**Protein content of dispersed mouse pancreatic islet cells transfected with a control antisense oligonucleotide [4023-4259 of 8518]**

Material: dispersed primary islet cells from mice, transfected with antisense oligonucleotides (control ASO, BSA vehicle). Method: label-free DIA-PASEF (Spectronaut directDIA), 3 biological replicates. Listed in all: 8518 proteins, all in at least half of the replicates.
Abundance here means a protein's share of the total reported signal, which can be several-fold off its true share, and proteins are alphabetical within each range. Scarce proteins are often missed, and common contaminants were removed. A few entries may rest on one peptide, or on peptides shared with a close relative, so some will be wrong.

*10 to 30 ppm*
gene,name
Abcg2,Broad substrate specificity ATP-binding cassette transporter ABCG2
Ablim1,Actin-binding LIM protein 1
Acad10,Acyl-CoA dehydrogenase family member 10
Acot7,Cytosolic acyl coenzyme A thioester hydrolase
Acsl3,Fatty acid CoA ligase Acsl3
Adam22,Disintegrin and metalloproteinase domain-containing protein 22
Agap3,"Arf-GAP with GTPase, ANK repeat and PH domain-containing protein 3"
Anapc2,Anaphase-promoting complex subunit 2
Angel2,Protein angel homolog 2
Ap1s3,AP-1 complex subunit sigma-3
Arfip2,Arfaptin-2
Arih1,E3 ubiquitin-protein ligase ARIH1
Armh3,Armadillo-like helical domain-containing protein 3
Arrb2,Beta-arrestin-2
Atf6,Cyclic AMP-dependent transcription factor ATF-6 alpha
Atg2a,Autophagy-related protein 2 homolog A
Atpaf2,ATP synthase mitochondrial F1 complex assembly factor 2
B3galt5,"Beta-1,3-galactosyltransferase 5"
Bcar1,Breast cancer anti-estrogen resistance protein 1
Bcl2l1,Bcl-2-like protein 1
Bltp3b,Bridge-like lipid transfer protein family member 3B
Ca8,Carbonic anhydrase-related protein
Camsap1,Calmodulin-regulated spectrin-associated protein 1
Ccdc124,Coiled-coil domain-containing protein 124
Cd151,CD151 antigen
Celf3,CUGBP Elav-like family member 3
Chm,Rab proteins geranylgeranyltransferase component A
Chmp7,Charged multivesicular body protein 7
Chtop,Chromatin target of PRMT1 protein
Clip2,CAP-Gly domain-containing linker protein 2
Cnot10,CCR4-NOT transcription complex subunit 10
Col28a1,Collagen alpha-1(XXVIII) chain
Cpa2,Carboxypeptidase A2
Csnk1g3,Casein kinase I isoform gamma-3
Ctsf,Cathepsin F
Ctu2,Cytoplasmic tRNA 2-thiolation protein 2
Cxxc4,CXXC-type zinc finger protein 4
Dars2,"Aspartate--tRNA ligase, mitochondrial"
Dbn1,Drebrin
Dbr1,Lariat debranching enzyme
Dctn5,Dynactin subunit 5
Dcun1d2,DCN1-like protein 2
Ddx49,Probable ATP-dependent RNA helicase DDX49
Dennd3,DENN domain-containing protein 3
Dera,Deoxyribose-phosphate aldolase
Dido1,Death-inducer obliterator 1
Dip2c,Dip2c protein
Dnajc17,DnaJ homolog subfamily C member 17
Dnajc8,DnaJ homolog subfamily C member 8
Dock11,Dedicator of cytokinesis protein 11
Dock8,Dedicator of cytokinesis protein 8
Efcab14,EF-hand calcium-binding domain-containing protein 14
Entpd2,Ectonucleoside triphosphate diphosphohydrolase 2
Epb41,Protein 4.1
Erbin,Erbin
Exosc1,Exosome complex component CSL4
Exosc2,Exosome complex component RRP4
Fam177a1,Protein FAM177A1
Fam8a1,"Family with sequence similarity 8, member A1"
Fat1,FAT atypical cadherin 1
Fbp2,"Fructose-1,6-bisphosphatase isozyme 2"
Fis1,Mitochondrial fission 1 protein
Fkbp10,Peptidyl-prolyl cis-trans isomerase FKBP10
Fmo5,Flavin-containing monooxygenase 5
Frg1,Protein FRG1
Frk,Tyrosine-protein kinase FRK
Galnt18,Polypeptide N-acetylgalactosaminyltransferase
Glyr1,Cytokine-like nuclear factor N-PAC
Gnb5,Guanine nucleotide-binding protein subunit beta-5
Gp2,Pancreatic secretory granule membrane major glycoprotein GP2
Gpkow,G-patch domain and KOW motifs-containing protein
Gprasp2,G-protein coupled receptor-associated sorting protein 2
Grn,Progranulin
Gtf2f2,General transcription factor IIF subunit 2
Gtpbp2,GTP-binding protein 2
Gxylt1,Glucoside xylosyltransferase 1
Hhatl,Protein-cysteine N-palmitoyltransferase HHAT-like protein
Hira,Protein HIRA
Hmgcs1,"Hydroxymethylglutaryl-CoA synthase, cytoplasmic"
Hps4,BLOC-3 complex member HPS4
Hspb1,Heat shock protein beta-1
Ifi35,Interferon-induced 35 kDa protein homolog
Ift25,Intraflagellar transport protein 25 homolog
Insrr,Insulin receptor-related protein
Ints7,Integrator complex subunit 7
Ip6k1,Inositol hexakisphosphate kinase 1
Iqcb1,IQ calmodulin-binding motif-containing protein 1
Jak1,Tyrosine-protein kinase
Jup,Junction plakoglobin
Kdm3b,Lysine-specific demethylase 3B
Kifc3,Kinesin-like protein
Lipa,Lysosomal acid lipase/cholesteryl ester hydrolase
Lipt2,"Octanoyl-[acyl-carrier-protein]:protein N-octanoyltransferase LIPT2, mitochondrial"
Lrp1,Prolow-density lipoprotein receptor-related protein 1
Lrrc1,Leucine-rich repeat-containing protein 1
Luzp1,Leucine zipper protein 1
Lyrm4,LYR motif-containing protein 4
Magi1,"Membrane-associated guanylate kinase, WW and PDZ domain-containing protein 1"
Map3k20,Mitogen-activated protein kinase kinase kinase 20
Mapkapk2,MAP kinase-activated protein kinase 2
Mepce,7SK snRNA methylphosphate capping enzyme
Mgat5,"Alpha-1,6-mannosylglycoprotein 6-beta-N-acetylglucosaminyltransferase A"
Morf4l1,Mortality factor 4 like 1
Mre11,Double-strand break repair protein MRE11
Mrpl22,Large ribosomal subunit protein uL22m
Mrpl38,Large ribosomal subunit protein mL38
Mrpl39,Large ribosomal subunit protein mL39
Mrpl47,Large ribosomal subunit protein uL29m
Mrps2,Small ribosomal subunit protein uS2m
Mrps24,Small ribosomal subunit protein uS3m
Mrps31,Small ribosomal subunit protein mS31
Msln,Mesothelin
Msto1,Protein misato homolog 1
Mt1,Metallothionein-1
Mtatp8,ATP synthase F(0) complex subunit 8
Mtcl3,Microtubule cross-linking factor 3
Mtres1,Mitochondrial transcription rescue factor 1
Myl9,Myosin regulatory light polypeptide 9
Myo1e,Unconventional myosin-Ie
Myof,Myoferlin
Nadk2,"NAD kinase 2, mitochondrial"
Napb,Beta-soluble NSF attachment protein
Nat2,Arylamine N-acetyltransferase 2
Nectin2,Nectin-2
Neo1,Neogenin
Nkiras2,NF-kappa-B inhibitor-interacting Ras-like protein 2
Nkx6-1,Homeobox protein Nkx-6.1
Nmd3,60S ribosomal export protein NMD3
Npnt,Nephronectin
Nrbp1,Nuclear receptor-binding protein
Nsd3,Nuclear receptor binding SET domain protein 3
Nubp2,Cytosolic Fe-S cluster assembly factor NUBP2
Nudt2,Bis(5'-nucleosyl)-tetraphosphatase [asymmetrical]
Ogfod3,2-oxoglutarate and iron-dependent oxygenase domain-containing protein 3
Oplah,5-oxoprolinase
P33monox,Putative monooxygenase p33MONOX
P4ha1,Prolyl 4-hydroxylase subunit alpha-1
Pacs2,Phosphofurin acidic cluster sorting protein 2
Pan2,PAN2-PAN3 deadenylation complex catalytic subunit Pan2
Paxbp1,PAX3- and PAX7-binding protein 1
Pde6d,"Retinal rod rhodopsin-sensitive cGMP 3',5'-cyclic phosphodiesterase subunit delta"
Pdlim7,PDZ and LIM domain protein 7
Pgpep1,Pyroglutamyl-peptidase 1
Phykpl,5-phosphohydroxy-L-lysine phospho-lyase
Pi4kb,Phosphatidylinositol 4-kinase beta
Pigx,Phosphatidylinositol-glycan biosynthesis class X protein
Pik3ca,"Phosphatidylinositol 4,5-bisphosphate 3-kinase catalytic subunit alpha isoform"
Pja1,E3 ubiquitin-protein ligase Praja-1
Plcg1,"1-phosphatidylinositol 4,5-bisphosphate phosphodiesterase gamma-1"
Pnpla6,Patatin-like phospholipase domain-containing protein 6
Pogz,Pogo transposable element with ZNF domain
Pold1,DNA polymerase delta catalytic subunit
Polr2g,DNA-directed RNA polymerase II subunit RPB7
Polr2k,"DNA-directed RNA polymerases I, II, and III subunit RPABC4"
Pom121,Nuclear envelope pore membrane protein POM 121
Ppig,Peptidyl-prolyl cis-trans isomerase G
Praf2,PRA1 family protein 2
Prkab2,5'-AMP-activated protein kinase subunit beta-2
Prkg1,cGMP-dependent protein kinase 1
Pus1,Pseudouridylate synthase 1 homolog
Pwp1,Periodic tryptophan protein 1 homolog
Q3TQI7,Splicing factor C9orf78 homolog
Qrsl1,"Glutamyl-tRNA(Gln) amidotransferase subunit A, mitochondrial"
Rab13,Ras-related protein Rab-13
Rab19,Ras-related protein Rab-19
Rab24,Ras-related protein Rab-24
Rabac1,Prenylated Rab acceptor protein 1
Rap2a,Ras-related protein Rap-2a
Rbks,Ribokinase
Rfx3,Transcription factor RFX3
Ripk2,Receptor-interacting serine/threonine-protein kinase 2
Rnf113a1,Ring finger protein 113A1
Rnf170,E3 ubiquitin-protein ligase RNF170
Rpl7l1,Large ribosomal subunit protein uL30-like 1
Rprd1a,Regulation of nuclear pre-mRNA domain-containing protein 1A
Rps4l,40S ribosomal protein S4
Rps6ka4,Ribosomal protein S6 kinase alpha-4
S100a4,Protein S100-A4
Sdc4,Syndecan-4
Senp8,Sentrin-specific protease 8
Serinc3,Serine incorporator 3
Serpina10,Protein Z-dependent protease inhibitor
Serpine1,Plasminogen activator inhibitor 1
Slc35c1,Putative multispan transmembrane protein
Slc4a1ap,"Solute carrier family 4 (anion exchanger), member 1, adaptor protein"
Slirp,"SRA stem-loop-interacting RNA-binding protein, mitochondrial"
Smarcb1,SWI/SNF-related matrix-associated actin-dependent regulator of chromatin subfamily B member 1
Smg1,Serine/threonine-protein kinase SMG1
Sorcs2,VPS10 domain-containing receptor SorCS2
Spg11,Spatacsin
Srgap2,SLIT-ROBO Rho GTPase-activating protein 2
Srrm1,Serine/arginine repetitive matrix protein 1
St14,Suppressor of tumorigenicity 14 protein homolog
Stag2,Cohesin subunit SA-2
Stk11,Serine/threonine-protein kinase STK11
Suco,SUN domain-containing ossification factor
Sugp1,SURP and G-patch domain-containing protein 1
Surf1,Surfeit locus protein 1
Syngr3,Synaptogyrin-3
Tbcel,Tubulin-specific chaperone cofactor E-like protein
Tfcp2,Alpha-globin transcription factor CP2
Thap11,THAP domain-containing protein 11
Thtpa,Thiamine-triphosphatase
Tmem115,Transmembrane protein 115
Tmem201,Transmembrane protein 201
Tmem59,Transmembrane protein 59
Tomm40l,Mitochondrial import receptor subunit TOM40B
Trappc2l,Trafficking protein particle complex subunit 2-like protein
Trappc3,Trafficking protein particle complex subunit 3
Trim12c,Tripartite motif-containing 12C
Trp53rka,non-specific serine/threonine protein kinase
Tspan15,Tetraspanin-15
Tspo,Translocator protein
Tuba8,Tubulin alpha-8 chain
Tubgcp3,Gamma-tubulin complex component 3
Tusc2,Tumor suppressor candidate 2
Ubb/Ubc,Polyubiquitin-B
Ubl4a,Ubiquitin-like protein 4A
Ubl5,Ubiquitin-like protein 5
Urgcp,Up-regulator of cell proliferation
Utp15,U3 small nucleolar RNA-associated protein 15 homolog
Utp18,U3 small nucleolar RNA-associated protein 18 homolog
Vps13b,Intermembrane lipid transfer protein VPS13B
Vps41,Vacuolar protein sorting-associated protein 41 homolog
Vta1,Vacuolar protein sorting-associated protein VTA1 homolog
Wapl,Wings apart-like protein homolog
Wdr12,Ribosome biogenesis protein WDR12
Wdr18,WD repeat-containing protein 18
Wdr4,tRNA (guanine-N(7)-)-methyltransferase non-catalytic subunit WDR4
Wnk3,Serine/threonine-protein kinase WNK3
Yy1,Transcriptional repressor protein YY1
Zbtb20,Zinc finger and BTB domain-containing protein 20
Zc2hc1a,Zinc finger C2HC domain-containing protein 1A
Zdhhc20,Palmitoyltransferase ZDHHC20
Zfyve26,Zinc finger FYVE domain-containing protein 26
Znf706,Zinc finger protein 706
Zyx,Zyxin